LPE 20:3

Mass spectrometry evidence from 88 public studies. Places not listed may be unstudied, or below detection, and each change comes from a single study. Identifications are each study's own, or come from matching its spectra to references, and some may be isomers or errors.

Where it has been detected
* blood plasma (Homo sapiens) — 11 studies
* liver (Mus musculus) — 11 studies
* blood serum (Homo sapiens) — 7 studies
* blood plasma (Mus musculus) — 4 studies
* sciatic nerve (Mus musculus) — 3 studies
* cerebral cortex (Mus musculus) — 3 studies
* Huh-7 Lok cells (Homo sapiens) — 2 studies
* umbilical cord blood plasma (Homo sapiens) — 2 studies
* A549 cells (Homo sapiens) — 2 studies
* left ventricle (Homo sapiens) — 2 studies
* kidney (Mus musculus) — 2 studies
* blood serum (Mus musculus) — 2 studies
* basal ganglia (Mus musculus) — 2 studies
* cerebellum (Mus musculus) — 2 studies
* hippocampus (Mus musculus) — 2 studies
* hypothalamus (Mus musculus) — 2 studies
* medulla (Mus musculus) — 2 studies
* midbrain (Mus musculus) — 2 studies
* olfactory bulb (Mus musculus) — 2 studies
* pons (Mus musculus) — 2 studies
* thalamus (Mus musculus) — 2 studies
* spinal cord (Mus musculus) — 2 studies
* right ventricle (Ovis aries) — 2 studies
* eggs (Aedes albopictus) — 1 study
* skeletal muscle (Danio rerio) — 1 study
* head (Drosophila melanogaster) — 1 study
* dried blood spots (Homo sapiens) — 1 study
* Huh7 cells (Homo sapiens) — 1 study
* GSC 8-11 cells (Homo sapiens) — 1 study
* pancreatic cyst fluid (Homo sapiens) — 1 study
* skeletal muscle (Homo sapiens) — 1 study
* muscle (Homo sapiens) — 1 study
* breast milk (Homo sapiens) — 1 study
* subcutaneous adipose tissue (Homo sapiens) — 1 study
* visceral adipose tissue (Homo sapiens) — 1 study
* esophagus (Homo sapiens) — 1 study
* prostate (Homo sapiens) — 1 study
* cord blood plasma (Homo sapiens) — 1 study
* brain organoids (Homo sapiens) — 1 study
* saliva (Homo sapiens) — 1 study
* adipose stem cells (Homo sapiens) — 1 study
* HEK293T cells (Homo sapiens) — 1 study
* A549 cells (Homo sapiens with Rickettsia parkeri) — 1 study
* hippocampus (Homo sapiens) — 1 study
* MDA-MB-231 cells (Homo sapiens) — 1 study
* MCF-7 cells (Homo sapiens) — 1 study
* T-47D cells (Homo sapiens) — 1 study
* MIA PaCa-2 cells (Homo sapiens) — 1 study
* frontal cortex (Homo sapiens) — 1 study
* blood (Homo sapiens) — 1 study
* RCC4 cells (Homo sapiens) — 1 study
* dorsolateral prefrontal cortex (Homo sapiens) — 1 study
* glioblastoma stem cells (Homo sapiens) — 1 study
* adrenal gland (Mus musculus) — 1 study
* testis (Mus musculus) — 1 study
* retina (Mus musculus) — 1 study
* dorsal root ganglion (Mus musculus) — 1 study
* macrophages (Mus musculus) — 1 study
* epididymal adipose tissue (Mus musculus) — 1 study
* skeletal muscle (Mus musculus) — 1 study
* bone marrow-derived macrophages (Mus musculus) — 1 study
* large intestine contents (Mus musculus) — 1 study
* large intestine contents (Mus musculus with Eggerthella lenta) — 1 study
* small intestine contents (Mus musculus) — 1 study
* small intestine contents (Mus musculus with Eggerthella lenta) — 1 study
* brain (Mus musculus) — 1 study
* adipose tissue (Mus musculus) — 1 study
* heart (Mus musculus) — 1 study
* KPC cells (Mus musculus) — 1 study
* liver tumor (Mus musculus) — 1 study
* mPDAC1 cells (Mus musculus) — 1 study
* pancreatic cancer cells (Mus musculus) — 1 study
* cerebrum (Mus musculus) — 1 study
* spleen (Myotis lucifugus) — 1 study
* spleen (Myotis lucifugus with Pseudogymnoascus destructans) — 1 study
* white adipose tissue (Myotis lucifugus) — 1 study
* blood plasma (Rattus norvegicus) — 1 study
* supraspinatus muscle (Rattus norvegicus) — 1 study
* distal colon (Rattus norvegicus) — 1 study
* colon (Rattus norvegicus) — 1 study
* intestinal neoplasm (Rattus norvegicus) — 1 study
* cultured cells (Trypanosoma brucei brucei) — 1 study
* optic chiasm (Xenopus laevis) — 1 study
* optic tectum (Xenopus laevis) — 1 study
* feces (microbial community with Homo sapiens) — 1 study

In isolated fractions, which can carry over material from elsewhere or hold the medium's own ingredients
* frontal cortex, extracellular vesicles (Homo sapiens) — 2 studies

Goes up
* bone marrow-derived macrophages from male C57BL/6J mice | TLR2 ligand (48 h) vs no ligand, both preloaded with acetylated LDL | 1.6x (n=4)
* bone marrow-derived macrophages from male C57BL/6J mice | TLR7 ligand (48 h) vs no ligand, both preloaded with acetylated LDL | 1.6x (n=4)
* bone marrow-derived macrophages from male C57BL/6J mice | TLR9 ligand (48 h) vs no ligand, both preloaded with acetylated LDL | 1.6x (n=4)
* bone marrow-derived macrophages from C57BL/6J mice, wild-type | TLR4 ligand plus interferon-gamma vs untreated | 1.5x (n=4)
* cultured bloodstream-form Trypanosoma brucei brucei strain 427 cells | MMV688279 (0.5 µM, 5 h) vs DMSO | 1.9x (n=4)
* cultured bloodstream-form Trypanosoma brucei brucei strain 427 cells | MMV688776 (0.5 µM, 5 h) vs DMSO | 2.9x (n=3)
* cultured bloodstream-form Trypanosoma brucei brucei strain 427 cells | MMV688796 (0.5 µM, 5 h) vs DMSO | 5.9x (n=3)
* cultured bloodstream-form Trypanosoma brucei brucei strain 427 cells | MMV688797 (0.5 µM, 5 h) vs DMSO | 2.5x (n=4)
* cultured bloodstream-form Trypanosoma brucei brucei strain 427 cells | MMV688958 (0.5 µM, 5 h) vs DMSO | 3.8x (n=4)
* distal colon of rats | tumor vs no tumor, without fish oil | 3.3x (n=3)
* dorsal root ganglia of male C57BL/6 mice | high-fat diet vs control diet, at 24 weeks | 2x (n=10)
* human RKI1 patient-derived glioblastoma stem cells | CMPD1 (25 µM, 14 days) persister cells vs untreated parent cells | 3.7x (n=3)
* liver of Ldlr-/- mice | myriocin vs no myriocin, both on trans-fatty-acid high-fat diet | 1.5x (n=10)
* human MCF-7 breast cancer cells | giredestrant plus palbociclib (7 days) vs DMSO | 1.8x (n=4)
* KrasG12D; Trp53-null mouse pancreatic ductal adenocarcinoma cells (mPDAC1) cultured in RPMI-1640 | lipid-depleted vs lipid-replete serum, in RPMI | 2x (n=3)
* KrasG12D; Trp53-null mouse pancreatic ductal adenocarcinoma cells (mPDAC1) cultured in TIFM | lipid-depleted vs lipid-replete serum, in TIFM | 3.7x (n=3)
* KrasG12D; Trp53-null mouse pancreatic ductal adenocarcinoma cells (mPDAC1) cultured in TIFM supplemented with 1.149 mM arginine | lipid-depleted vs lipid-replete serum, in TIFM + arginine | 4.7x (n=3)
* skeletal muscle biopsies from obese adults | high vs low adipose fatty acid release rate | 4.3x (n=8)
* postmortem superior parietal white matter of human brain | FTD with GRN mutation vs controls | 3x (n=6)
* human T-47D breast cancer cells | palbociclib (200 nM, 7 days) vs DMSO | 2.1x (n=4)
* human T-47D breast cancer cells | giredestrant plus palbociclib (7 days) vs DMSO | 2.7x (n=4)
* testis of 8-10 week old male C57BL/6J mice | Fads2 knockout vs wild type | 6.5x (n=3)

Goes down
* maternal blood plasma from pregnant women | delivery vs first trimester | 1.9x (n=56)
* plasma of pregnant women | delivery vs first trimester | 2.1x (n=44)
* blood plasma of adult humans | lung adenocarcinoma vs healthy controls | 1.7x (n=31)
* serum of adult mice | TgLC vs TgL mice after tamoxifen, both fasted | 2.4x (n=4)
* serum of adult humans with gallstone disease vs serum of adult humans | gallstone disease with Liver-Gallbladder Damp-Heat syndrome vs healthy | 2.2x (n=28)
* bone marrow-derived macrophages from male C57BL/6J mice | acetylated LDL preload vs untreated | 2.2x (n=4)
* bone marrow-derived macrophages differentiated in culture from C57BL/6J mice | TLR3 ligand (48 h) vs untreated | 1.8x (n=4)
* bone marrow-derived macrophages differentiated in culture from C57BL/6J mice | TLR4 ligand (48 h) vs untreated | 1.5x (n=4)
* dorsal root ganglia of male C57BL/6 mice | diet reversal to 10% fat vs continued high-fat diet, at 24 weeks | 2.2x (n=10)
* dorsal root ganglia of male C57BL/6 mice | diet reversal to 10% fat vs continued high-fat diet, both with streptozotocin, at 24 weeks | 1.6x (n=10)
* liver of adult male C57BL/6 mice | high-fat diet vs chow diet | 1.9x (n=4)
* liver of adult male mice | acute 1% CCl4 vs olive oil control | 2.7x (n=6)

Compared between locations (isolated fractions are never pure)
* Homo sapiens | cord blood vs first trimester maternal plasma | 2.6x higher (n=44)